Innexin-8 (inx-8), Caenorhabditis elegans

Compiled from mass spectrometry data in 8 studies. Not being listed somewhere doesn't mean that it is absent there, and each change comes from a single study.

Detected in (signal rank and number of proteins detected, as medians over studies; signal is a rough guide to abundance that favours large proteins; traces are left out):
- whole animal: rank 2600 of 5500 (2 studies, 2500 to 2700)
- whole body: rank 2700 of 5500 (2 studies, 2400 to 3100)
- whole organism: rank 2800 of 4500 (2 studies, 2400 to 3200)

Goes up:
- single whole adult Caenorhabditis elegans worms; adult day 10 vs adult day 1: quantified only in Day 10 (n=10)
- single whole adult Caenorhabditis elegans worms; adult day 5 vs adult day 1: quantified only in Day 5 (n=11)
- whole adult C. elegans worms; day 15 vs day 1 of adulthood, wild type: 2.7× (n=4)

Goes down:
- whole Caenorhabditis elegans worms; ufd-3 mutant vs wild type: 2.1× (n=3)
- whole adult C. elegans worms; daf-2(e1370) vs wild type, both at day 15 of adulthood: 1.6× (n=4)

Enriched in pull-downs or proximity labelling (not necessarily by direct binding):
- streptavidin pull-downs of biotinylated proteins from whole L4/young adult Caenorhabditis elegans MP3 strain; SUTU-7::TurboID pull-down in maco-1 mutant vs SEC-61.B TurboID control: 2.1× (n=3)
- oligo(dT) pull-downs from young adult wild-type Caenorhabditis elegans worms; UV-crosslinked vs non-crosslinked oligo(dT) capture, wild type: quantified only in WT crosslinked (n=2)